# 3-isopropylmalate dehydrogenase (leuB), Bacillus subtilis

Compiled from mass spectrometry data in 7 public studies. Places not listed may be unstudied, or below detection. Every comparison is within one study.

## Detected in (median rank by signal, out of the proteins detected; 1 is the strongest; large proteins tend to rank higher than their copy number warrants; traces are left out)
pellicle biofilm — #160 of 2500 (1 study)
cultured cells — #110 of 1200 (3 studies, 55 to 590)
spores — #360 of 1800 (1 study)

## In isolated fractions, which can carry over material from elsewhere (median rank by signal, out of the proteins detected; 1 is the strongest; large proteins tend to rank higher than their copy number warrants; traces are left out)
cultured cells, cytosol — #45 of 1100 (1 study)

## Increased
Bacillus subtilis PY79 wild-type cells | 3% ethanol (60 min) vs untreated | 10× (n=3)
Bacillus subtilis PY79 cells with clean deletion of rsbRA-rsbS and all other stressosome components | 3% ethanol (60 min) vs untreated, in stressosome deletion strain | 3.9× (n=3)
Bacillus subtilis PY79 cells with stop codons in rsbRA and rsbS and deletion of other stressosome components | 3% ethanol (60 min) vs untreated, in rsbRA/rsbS stop-codon strain | quantified only in Stop ethanol (n=3)